**Arabidopsis thaliana Protease Do-like 9 (DEGP9)**

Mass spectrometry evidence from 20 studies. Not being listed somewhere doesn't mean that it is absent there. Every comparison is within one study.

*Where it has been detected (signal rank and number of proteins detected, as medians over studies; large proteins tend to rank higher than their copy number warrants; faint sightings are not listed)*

• mature pollen [rank 780 of 3700 (1 study)]
• cell suspension culture [rank 1400 of 4800 (1 study)]
• cultured cells [rank 2600 of 5100 (2 studies, 2100 to 3100)]
• root [rank 3000 of 6600 (5 studies, 2500 to 4600)]
• seedling [rank 3500 of 6100 (3 studies, 2800 to 3700)]
• whole plant [rank 4600 of 8500 (2 studies, 3800 to 5400)]
• seed [rank 5300 of 7800 (1 study)]

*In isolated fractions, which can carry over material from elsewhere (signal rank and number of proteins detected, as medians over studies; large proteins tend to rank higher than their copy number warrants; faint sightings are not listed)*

• leaf, cell wall [rank 490 of 2300 (1 study)]
• cell suspension culture, soluble fraction [rank 1600 of 6000 (1 study)]

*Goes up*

• Arabidopsis thaliana suspension cell cultures | phosphate vs phosphate-starved | 2.6x (n=4)
• Arabidopsis thaliana suspension cell cultures | phosphate vs phosphite | 1.8x (n=4)

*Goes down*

• seeds of Arabidopsis thaliana accession Cvi-0 | imbibed (48 h) vs after-ripened seeds, monosomal fraction | 3x (n=3)
• seeds of Arabidopsis thaliana accession Cvi-0 vs seeds of Arabidopsis thaliana accession Col-0 | Cvi-0 vs Col-0, imbibed seeds, monosomal fraction | 3.8x (n=3)
• Arabidopsis thaliana cell suspension cultures | light-grown vs dark-grown | 1.6x (n=4)

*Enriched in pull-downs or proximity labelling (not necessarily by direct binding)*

• anti-FLAG pull-downs from flowers of Arabidopsis thaliana | NRPD1-3xFLAG pull-down vs nrpd1-3 mutant without tag | 8.9x (n=3)
• anti-FLAG immunoprecipitates from crosslinked nuclei of Arabidopsis thaliana seedlings | VRN1-FLAG line #37 IP vs IP in wild type without the transgene | 4.1x (n=2)

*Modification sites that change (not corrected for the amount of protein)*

• S30 phosphorylation (Q9FL12): Arabidopsis thaliana suspension cell cultures | phosphate vs phosphate-starved | 2x higher (n=4)
• S35 phosphorylation (Q9FL12): Arabidopsis thaliana suspension cell cultures | phosphate vs phosphate-starved | 3.7x higher (n=4)
• S35 phosphorylation (Q9FL12): Arabidopsis thaliana suspension cell cultures | phosphate vs phosphite | 4.4x higher (n=3)
• S39 phosphorylation (Q9FL12): Arabidopsis thaliana suspension cell cultures | phosphate vs phosphate-starved | 3.6x higher (n=4)
• S39 phosphorylation (Q9FL12): Arabidopsis thaliana suspension cell cultures | phosphate vs phosphite | 5.5x higher (n=3)
• S51 phosphorylation (Q9FL12): Arabidopsis thaliana suspension cell cultures | phosphate vs phosphate-starved | 2.4x higher (n=4)